== Bordetella pertussis UbiE/COQ5 methyltransferase family protein (BP3838) ==

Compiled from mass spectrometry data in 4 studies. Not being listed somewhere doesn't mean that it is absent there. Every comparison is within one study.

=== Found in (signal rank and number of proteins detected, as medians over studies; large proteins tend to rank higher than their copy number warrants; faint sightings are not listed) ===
  cultured cells  #520 of 1500 (3 studies, 140 to 880)

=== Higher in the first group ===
  Bordetella pertussis Tohama I cultured in Steiner-Scholte medium | iron-depleted vs iron-replete medium, wild type | 5.1x (n=4)
  Bordetella pertussis Tohama I cultured in Steiner-Scholte medium | iron-depleted vs iron-replete medium, hfq mutant | 7.8x (n=4)

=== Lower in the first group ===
  Bordetella pertussis Tohama I cells grown in Stainer-Scholte medium | RisR (BP3222) deletion vs wild type, both under virulent non-modulating conditions | 2.8x (n=5)